**Mycolicibacterium smegmatis Small ribosomal subunit protein bS18B (rpsR2)**

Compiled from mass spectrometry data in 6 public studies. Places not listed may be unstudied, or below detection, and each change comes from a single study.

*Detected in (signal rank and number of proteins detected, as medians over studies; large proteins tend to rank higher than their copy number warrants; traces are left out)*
cultured cells: rank 470 of 3100 (6 studies, 27 to 1400)

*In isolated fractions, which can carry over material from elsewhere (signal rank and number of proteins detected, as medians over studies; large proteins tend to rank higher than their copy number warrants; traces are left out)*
cultured cells, ribosomes: rank 110 of 3100 (1 study)

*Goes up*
cell lysates of Mycolicibacterium smegmatis mc2155 cultured in Sauton's medium without zinc supplementation; ΔaltRP deletion vs ΔaltRP complemented with the altRP operon, zinc-limited: 3.9-fold (n=5)
ribosomes purified by sucrose cushion from Mycolicibacterium smegmatis mc2155 cultured in Sauton's medium without zinc supplementation; ΔaltRP deletion vs ΔaltRP complemented with the altRP operon, zinc-limited: 4-fold (n=5)

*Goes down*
Mycolicibacterium smegmatis mc2155 wild-type cultures; zinc-limited vs zinc-replete medium: 7.9-fold (n=3)
Mycolicibacterium smegmatis mc2155 altRP deletion mutant complemented with altRP in trans cultures vs Mycolicibacterium smegmatis mc2155 altRP operon deletion mutant cultures; altRP complement vs ΔaltRP mutant, both zinc-limited: 4.7-fold (n=3)